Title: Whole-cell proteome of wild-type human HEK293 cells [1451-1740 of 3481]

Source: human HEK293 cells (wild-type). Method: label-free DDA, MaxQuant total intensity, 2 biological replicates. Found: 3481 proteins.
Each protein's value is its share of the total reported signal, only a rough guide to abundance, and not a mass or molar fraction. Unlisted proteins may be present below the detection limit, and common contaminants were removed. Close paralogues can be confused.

Mitochondrial import inner membrane translocase subunit TIM50 (TIMM50): 54 ppm; MOB kinase activator 1A (MOB1A/MOB1B): 54 ppm; WD repeat-containing protein 36 (WDR36): 54 ppm; Chaperone Ric-8A (RIC8A): 53 ppm; Phosphoribosyl pyrophosphate synthase-associated protein 2 (PRPSAP2): 53 ppm; Protein kinase C iota type (PRKCI): 53 ppm; Guanine nucleotide-binding protein G(I)/G(S)/G(O) subunit gamma-12 (GNG12): 53 ppm; Periodic tryptophan protein 2 homolog (PWP2): 53 ppm; COP9 signalosome complex subunit 3 (COPS3): 53 ppm; Actin-related protein 2/3 complex subunit 5 (ARPC5): 53 ppm; Probable cytosolic iron-sulfur protein assembly protein CIAO1 (CIAO1): 53 ppm; Insulin-degrading enzyme (IDE): 52 ppm; Sorting nexin-6 (SNX6): 52 ppm; Nuclear inhibitor of protein phosphatase 1 (PPP1R8): 52 ppm; Succinate--CoA ligase [ADP/GDP-forming] subunit alpha, mitochondrial (SUCLG1): 52 ppm; Ras-related protein Rab-8A (RAB8A): 52 ppm.
Coatomer subunit zeta-1 (COPZ1): 52 ppm; Electrogenic aspartate/glutamate antiporter SLC25A13, mitochondrial (SLC25A13): 52 ppm; WD repeat-containing protein 3 (WDR3): 52 ppm; Nuclear pore complex protein Nup214 (NUP214): 52 ppm; Cytoplasmic aconitate hydratase (ACO1): 52 ppm; Ribosome biogenesis protein BMS1 homolog (BMS1): 52 ppm; Guanine nucleotide-binding protein G(I)/G(S)/G(T) subunit beta-2 (GNB2): 52 ppm; Fructose-2,6-bisphosphatase TIGAR (TIGAR): 52 ppm; Kinesin-like protein KIF21A (KIF21A): 51 ppm; Protein polybromo-1 (PBRM1): 51 ppm; Transmembrane protein 43 (TMEM43): 51 ppm; Pre-rRNA-processing protein TSR1 homolog (TSR1): 51 ppm; Multifunctional methyltransferase subunit TRM112-like protein (TRMT112): 51 ppm; V-type proton ATPase subunit C 1 (ATP6V1C1): 51 ppm; Polymerase delta-interacting protein 3 (POLDIP3): 51 ppm; Dynein light chain roadblock-type 1 (DYNLRB1): 51 ppm.
Protein RRP5 homolog (PDCD11): 51 ppm; SEC23-interacting protein (SEC23IP): 51 ppm; 2',5'-phosphodiesterase 12 (PDE12): 51 ppm; Neurolysin, mitochondrial (NLN): 51 ppm; Ubiquitin-conjugating enzyme E2 D2 (UBE2D2/UBE2D3): 51 ppm, found in 1 of 2; Condensin complex subunit 2 (NCAPH): 51 ppm; Ubiquitin-conjugating enzyme E2 D3 (UBE2D3/UBE2D2): 50 ppm, found in 1 of 2; Centromere/kinetochore protein zw10 homolog (ZW10): 50 ppm; Astrocytic phosphoprotein PEA-15 (PEA15): 50 ppm; Hydroxysteroid dehydrogenase-like protein 2 (HSDL2): 50 ppm; ADP-sugar pyrophosphatase (NUDT5): 50 ppm; Enolase-phosphatase E1 (ENOPH1): 50 ppm; Sorting and assembly machinery component 50 homolog (SAMM50): 50 ppm; Translational activator of cytochrome c oxidase 1 (TACO1): 50 ppm; Anamorsin (CIAPIN1): 50 ppm; Pumilio homolog 3 (PUM3): 50 ppm.
Ubiquilin-4 (UBQLN4): 50 ppm; COP9 signalosome complex subunit 6 (COPS6): 50 ppm; Protein phosphatase 3 catalytic subunit alpha (PPP3CA/PPP3CB): 50 ppm; Glutamine amidotransferase-like class 1 domain-containing protein 3, mitochondrial (GATD3): 49 ppm; NFU1 iron-sulfur cluster scaffold homolog, mitochondrial (NFU1): 49 ppm; Triokinase/FMN cyclase (TKFC): 49 ppm; N-acetylglucosamine-6-sulfatase (GNS): 49 ppm; UDP-N-acetylglucosamine--peptide N-acetylglucosaminyltransferase 110 kDa subunit (OGT): 49 ppm; Palmitoyl-protein thioesterase ABHD10, mitochondrial (ABHD10): 49 ppm; WD repeat-containing protein 18 (WDR18): 49 ppm; Deoxynucleoside triphosphate triphosphohydrolase SAMHD1 (SAMHD1): 49 ppm; Negative elongation factor A (NELFA): 49 ppm; Nuclear pore glycoprotein p62 (NUP62): 49 ppm; 5'-AMP-activated protein kinase catalytic subunit alpha-1 (PRKAA1): 49 ppm; Dihydrolipoyllysine-residue succinyltransferase component of 2-oxoglutarate dehydrogenase complex, mitochondrial (DLST): 48 ppm; Protein DDI1 homolog 2 (DDI2): 48 ppm.
Ubiquitin carboxyl-terminal hydrolase 10 (USP10): 48 ppm; Phosphomannomutase 2 (PMM2): 48 ppm; LRP chaperone MESD (MESD): 48 ppm; CCAAT/enhancer-binding protein zeta (CEBPZ): 48 ppm; 3'-5' RNA helicase YTHDC2 (YTHDC2): 48 ppm; Protein Red (IK): 48 ppm; Signal peptidase complex subunit 1 (SPCS1): 48 ppm; Protein SON (SON): 48 ppm; Small ribosomal subunit protein mS29 (DAP3): 48 ppm; E3 ubiquitin-protein ligase RING2 (RNF2): 48 ppm; Eukaryotic translation initiation factor 2A (EIF2A): 48 ppm; GDP-fucose protein O-fucosyltransferase 1 (POFUT1): 48 ppm; Putative peptidyl-tRNA hydrolase PTRHD1 (PTRHD1): 48 ppm; Cytosolic Fe-S cluster assembly factor NUBP1 (NUBP1): 48 ppm; Cytochrome b-c1 complex subunit 7 (UQCRB): 48 ppm; Double-strand-break repair protein rad21 homolog (RAD21): 48 ppm.
Prefoldin subunit 1 (PFDN1): 47 ppm; Cellular tumor antigen p53 (TP53): 47 ppm; Adenosine 5'-monophosphoramidase HINT2 (HINT2): 47 ppm; Transportin-3 (TNPO3): 47 ppm; Stromal membrane-associated protein 1 (SMAP1): 47 ppm; Prefoldin subunit 4 (PFDN4): 47 ppm; Isopentenyl-diphosphate Delta-isomerase 1 (IDI1): 47 ppm; Glutamine synthetase (GLUL): 47 ppm; Ribosomal protein S6 kinase alpha-3 (RPS6KA3): 47 ppm; PDZ and LIM domain protein 5 (PDLIM5): 47 ppm; Nucleoporin Nup37 (NUP37): 47 ppm; Alpha-adducin (ADD1): 47 ppm; Microtubule nucleation factor SSNA1 (SSNA1): 46 ppm; Protein TASOR (TASOR): 46 ppm; Solute carrier family 2, facilitated glucose transporter member 1 (SLC2A1): 46 ppm; Cytotoxic granule associated RNA binding protein TIA1 (TIA1): 46 ppm.
DNA-directed RNA polymerase II subunit RPB1 (POLR2A): 46 ppm; Small ubiquitin-related modifier 1 (SUMO1/SUMO1P1): 46 ppm; Catechol O-methyltransferase (COMT): 46 ppm; Bystin (BYSL): 46 ppm; Flavin reductase (NADPH) (BLVRB): 46 ppm; Core-binding factor subunit beta (CBFB): 46 ppm; Bifunctional 3'-phosphoadenosine 5'-phosphosulfate synthase 1 (PAPSS1): 46 ppm; NADH dehydrogenase [ubiquinone] flavoprotein 1, mitochondrial (NDUFV1): 46 ppm; Serine/threonine-protein phosphatase 4 catalytic subunit (PPP4C): 46 ppm; Serine/threonine-protein phosphatase 2A activator (PTPA): 46 ppm; Gem-associated protein 5 (GEMIN5): 46 ppm; CD99 antigen (CD99): 46 ppm; Mitochondrial dicarboxylate carrier (SLC25A10): 45 ppm; Serine hydroxymethyltransferase, cytosolic (SHMT1): 45 ppm; Glycogen [starch] synthase, muscle (GYS1): 45 ppm; General transcription factor 3C polypeptide 4 (GTF3C4): 45 ppm.
Cysteine and glycine-rich protein 2 (CSRP2): 45 ppm; Methyl-CpG-binding domain protein 3 (MBD3): 45 ppm; Ribosomal RNA processing protein 1 homolog B (RRP1B): 45 ppm; DCN1-like protein 5 (DCUN1D5): 45 ppm; Palmitoyl-protein thioesterase 1 (PPT1): 45 ppm; Exosome complex exonuclease RRP44 (DIS3): 45 ppm; Protein LYRIC (MTDH): 45 ppm; Methionine synthase (MTR): 45 ppm; RNA-binding protein 25 (RBM25): 45 ppm; Survival motor neuron protein (SMN1): 45 ppm; SR-related and CTD-associated factor 4 (SCAF4): 44 ppm; Cytochrome c oxidase subunit 7A2, mitochondrial (COX7A2): 44 ppm, found in 1 of 2; E3 SUMO-protein ligase PIAS4 (PIAS4): 44 ppm; Ubiquitin recognition factor in ER-associated degradation protein 1 (UFD1): 44 ppm; Thioredoxin-related transmembrane protein 1 (TMX1): 44 ppm; Syntaxin-7 (STX7): 44 ppm.
Nipped-B-like protein (NIPBL): 44 ppm; Prenylcysteine oxidase 1 (PCYOX1): 44 ppm; Synaptobrevin homolog YKT6 (YKT6): 44 ppm; ATP synthase F(0) complex subunit e, mitochondrial (ATP5ME): 44 ppm; Acyl-protein thioesterase 2 (LYPLA2): 44 ppm; ATP synthase peripheral stalk subunit F6, mitochondrial (ATP5PF): 44 ppm; Polyglutamine-binding protein 1 (PQBP1): 44 ppm; Acetyl-CoA carboxylase 1 (ACACA): 44 ppm; BOS complex subunit NCLN (NCLN): 44 ppm; UV excision repair protein RAD23 homolog A (RAD23A): 44 ppm; Exosome complex component RRP42 (EXOSC7): 44 ppm; Tropomyosin alpha-1 chain (TPM1): 43 ppm; Aminoacyl tRNA synthase complex-interacting multifunctional protein 2 (AIMP2): 43 ppm; Replication factor C subunit 1 (RFC1): 43 ppm; AP-3 complex subunit mu-1 (AP3M1): 43 ppm; Synapse-associated protein 1 (SYAP1): 43 ppm.
Selenide, water dikinase 1 (SEPHS1): 43 ppm; Cytochrome c oxidase subunit 5B, mitochondrial (COX5B): 43 ppm; NHL repeat-containing protein 2 (NHLRC2): 43 ppm; Tyrosine--tRNA ligase, mitochondrial (YARS2): 42 ppm; Myosin light chain 1/3, skeletal muscle isoform (MYL1/MYL3): 42 ppm; Sister chromatid cohesion protein PDS5 homolog B (PDS5B): 42 ppm; Branched-chain-amino-acid aminotransferase, mitochondrial (BCAT2): 42 ppm; N-terminal Xaa-Pro-Lys N-methyltransferase 1 (NTMT1): 42 ppm; UBX domain-containing protein 7 (UBXN7): 42 ppm; Protein LZIC (LZIC): 42 ppm; Trans-3-hydroxy-L-proline dehydratase (L3HYPDH): 42 ppm; Coiled-coil domain-containing protein 86 (CCDC86): 42 ppm; Aldehyde dehydrogenase X, mitochondrial (ALDH1B1): 42 ppm; Catenin beta-1 (CTNNB1): 42 ppm; U2 snRNP-associated SURP motif-containing protein (U2SURP): 42 ppm; Dr1-associated corepressor (DRAP1): 42 ppm.
Small ribosomal subunit protein mS40 (MRPS18B): 42 ppm; Kinesin light chain 2 (KLC2): 42 ppm; C-terminal-binding protein 1 (CTBP1): 42 ppm; Ran-binding protein 3 (RANBP3): 42 ppm; Tropomodulin-3 (TMOD3): 42 ppm; Thioredoxin, mitochondrial (TXN2): 42 ppm; Branched-chain-amino-acid aminotransferase, cytosolic (BCAT1): 42 ppm; ATP-dependent 6-phosphofructokinase, muscle type (PFKM): 42 ppm; Dual specificity protein phosphatase 3 (DUSP3): 42 ppm; Serine/threonine-protein kinase 24 (STK24): 42 ppm; Tripeptidyl-peptidase 1 (TPP1): 42 ppm; PITH domain-containing protein 1 (PITHD1): 42 ppm; CDGSH iron-sulfur domain-containing protein 2 (CISD2): 42 ppm; Adapter molecule crk (CRK): 41 ppm; Cytochrome c oxidase assembly factor 3 homolog, mitochondrial (COA3): 41 ppm; Ubiquitin-conjugating enzyme E2 E1 (UBE2E1): 41 ppm.
AP-2 complex subunit mu (AP2M1): 41 ppm; Nucleolar complex protein 3 homolog (NOC3L): 41 ppm; Diphosphoinositol polyphosphate phosphohydrolase 3-beta (NUDT11/NUDT10): 41 ppm; Mitochondrial import receptor subunit TOM20 homolog (TOMM20): 41 ppm; Protein phosphatase 1 regulatory subunit 12A (PPP1R12A): 41 ppm; Transcription elongation factor SPT5 (SUPT5H): 41 ppm; Annexin A4 (ANXA4): 41 ppm; ATP-binding cassette sub-family D member 3 (ABCD3): 41 ppm; WD repeat-containing protein 75 (WDR75): 41 ppm; Quinone oxidoreductase (CRYZ): 41 ppm; Cleavage stimulation factor subunit 3 (CSTF3): 41 ppm; Zinc finger CCCH-type antiviral protein 1 (ZC3HAV1): 41 ppm; Ribulose-phosphate 3-epimerase (RPE): 41 ppm; Large ribosomal subunit protein mL44 (MRPL44): 40 ppm; BTB/POZ domain-containing protein KCTD12 (KCTD12): 40 ppm; COP9 signalosome complex subunit 2 (COPS2): 40 ppm.
Polymerase delta-interacting protein 2 (POLDIP2): 40 ppm; Fanconi anemia group I protein (FANCI): 40 ppm; DNA ligase 1 (LIG1): 40 ppm; Fermitin family homolog 2 (FERMT2): 40 ppm; Interferon regulatory factor 2-binding protein 2 (IRF2BP2): 40 ppm; Angio-associated migratory cell protein (AAMP): 40 ppm; MOB-like protein phocein (MOB4): 40 ppm; DNA primase small subunit (PRIM1): 40 ppm; E3 ubiquitin-protein ligase HECTD1 (HECTD1): 40 ppm; Lysosomal Pro-X carboxypeptidase (PRCP): 40 ppm; Ribosomal RNA processing protein 1 homolog A (RRP1): 40 ppm; Trafficking protein particle complex subunit 3 (TRAPPC3): 40 ppm; Negative elongation factor B (NELFB): 40 ppm; Cytoplasmic dynein 2 heavy chain 1 (DYNC2H1): 40 ppm; Protein FAM162A (FAM162A): 40 ppm; Ribonuclease H2 subunit C (RNASEH2C): 39 ppm.
Lymphokine-activated killer T-cell-originated protein kinase (PBK): 39 ppm; Probable ATP-dependent RNA helicase DDX27 (DDX27): 39 ppm; Small ribosomal subunit protein uS9m (MRPS9): 39 ppm; Reticulon-3 (RTN3): 39 ppm; Ubiquitin-like-conjugating enzyme ATG3 (ATG3): 39 ppm; Complex III assembly factor LYRM7 (LYRM7): 39 ppm; Importin-8 (IPO8): 39 ppm; Costars family protein ABRACL (ABRACL): 39 ppm; Putative E3 ubiquitin-protein ligase UBR7 (UBR7): 39 ppm; Atlastin-3 (ATL3): 39 ppm; Replication factor C subunit 3 (RFC3): 39 ppm; Endophilin-B1 (SH3GLB1): 39 ppm; Haloacid dehalogenase-like hydrolase domain-containing 5 (HDHD5): 39 ppm; Cytochrome b-c1 complex subunit 9 (UQCR10): 39 ppm; Acylglycerol kinase, mitochondrial (AGK): 39 ppm; IST1 homolog (IST1): 39 ppm.
Complex I assembly factor ACAD9, mitochondrial (ACAD9): 39 ppm; 5'-nucleotidase domain-containing protein 2 (NT5DC2): 39 ppm; Liprin-alpha-1 (PPFIA1): 39 ppm; Putative hydrolase DDAH2 (DDAH2): 39 ppm; DNA-directed RNA polymerase II subunit RPB4 (POLR2D): 39 ppm; Ubiquitin-related modifier 1 (URM1): 39 ppm; Serine/threonine-protein kinase 26 (STK26/STK25): 38 ppm; Cysteine--tRNA ligase, cytoplasmic (CARS1): 38 ppm; Tyrosine-protein kinase BAZ1B (BAZ1B): 38 ppm; NADH dehydrogenase [ubiquinone] 1 alpha subcomplex assembly factor 2 (NDUFAF2): 38 ppm; Outer mitochondrial transmembrane helix translocase (ATAD1): 38 ppm; OCIA domain-containing protein 1 (OCIAD1): 38 ppm; Kinesin-like protein KIF11 (KIF11): 38 ppm; Carboxypeptidase D (CPD): 38 ppm; NADP-dependent malic enzyme (ME1): 38 ppm; Nucleolar protein 10 (NOL10): 38 ppm.
Kynurenine--oxoglutarate transaminase 3 (KYAT3): 38 ppm; Ragulator complex protein LAMTOR5 (LAMTOR5): 38 ppm; Glomulin (GLMN): 38 ppm; Mitochondrial disaggregase (CLPB): 38 ppm; Acyl-protein thioesterase 1 (LYPLA1): 38 ppm; Splicing factor C9orf78 (C9orf78): 38 ppm; Dual E2 ubiquitin-conjugating enzyme/E3 ubiquitin-protein ligase BIRC6 (BIRC6): 38 ppm; Oligoribonuclease, mitochondrial (REXO2): 38 ppm; NADH dehydrogenase [ubiquinone] flavoprotein 2, mitochondrial (NDUFV2): 38 ppm; Lysine-specific demethylase 3B (KDM3B): 37 ppm; Charged multivesicular body protein 5 (CHMP5): 37 ppm; Clustered mitochondria protein homolog (CLUH): 37 ppm; Methionine adenosyltransferase 2 subunit beta (MAT2B): 37 ppm; Epsin-1 (EPN1): 37 ppm; Ubiquitin-fold modifier 1 (UFM1): 37 ppm; Chitinase domain-containing protein 1 (CHID1): 37 ppm.
Heme-binding protein 2 (HEBP2): 37 ppm; Exosome complex component RRP40 (EXOSC3): 37 ppm; COP9 signalosome complex subunit 7b (COPS7B): 37 ppm; YTH domain-containing family protein 3 (YTHDF3): 37 ppm; OCIA domain-containing protein 2 (OCIAD2): 37 ppm; U4/U6 small nuclear ribonucleoprotein Prp4 (PRPF4): 37 ppm; FMR1-interacting protein NUFIP2 (NUFIP2): 37 ppm; Vesicle-associated membrane protein-associated protein B/C (VAPB): 37 ppm; Delta(24)-sterol reductase (DHCR24): 37 ppm; Alpha-parvin (PARVA): 36 ppm; Protein transport protein Sec23B (SEC23B): 36 ppm; RNA-binding protein 42 (RBM42): 36 ppm; Tumor susceptibility gene 101 protein (TSG101): 36 ppm; Gamma-adducin (ADD3): 36 ppm; Ras-related protein Rab-18 (RAB18): 36 ppm; TBC1 domain family member 15 (TBC1D15): 36 ppm.
Peflin (PEF1): 36 ppm; Zinc finger CCCH domain-containing protein 14 (ZC3H14): 36 ppm; Importin-4 (IPO4): 36 ppm; THO complex subunit 3 (THOC3): 36 ppm; Serine/threonine-protein kinase N2 (PKN2): 36 ppm; NF-kappa-B-repressing factor (NKRF): 36 ppm; Ras-related protein Rap-2c (RAP2C): 36 ppm; Large ribosomal subunit protein mL37 (MRPL37): 36 ppm; Spondin-1 (SPON1): 36 ppm; CXXC motif containing zinc binding protein (CZIB): 36 ppm; Nuclear receptor-binding protein (NRBP1): 36 ppm; DCN1-like protein 1 (DCUN1D1): 36 ppm; Armadillo repeat-containing protein 6 (ARMC6): 36 ppm; Schlafen family member 11 (SLFN11): 36 ppm; Large ribosomal subunit protein mL49 (MRPL49): 36 ppm; Telomere length regulation protein TEL2 homolog (TELO2): 36 ppm.
Constitutive coactivator of PPAR-gamma-like protein 1 (FAM120A): 36 ppm; Deoxynucleotidyltransferase terminal-interacting protein 2 (DNTTIP2): 36 ppm.